Title: Myxococcus xanthus agmI, Adventurous gliding motility protein AgmI

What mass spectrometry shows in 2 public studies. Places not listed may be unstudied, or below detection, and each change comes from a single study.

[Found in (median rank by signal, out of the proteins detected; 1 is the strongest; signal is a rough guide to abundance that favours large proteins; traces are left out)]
cultured cells: no. 2000 of 4500 (2 studies, 1900 to 2100)

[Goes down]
exponentially growing suspension cultures of Myxococcus xanthus DK1622 in CTT medium; mitomycin C (5 h) vs untreated: 2x (n=4)
exponentially growing suspension cultures of Myxococcus xanthus DK1622 in CTT medium; ddiA deletion vs wild type, both treated with mitomycin C for 5 h: 1.7x (n=4)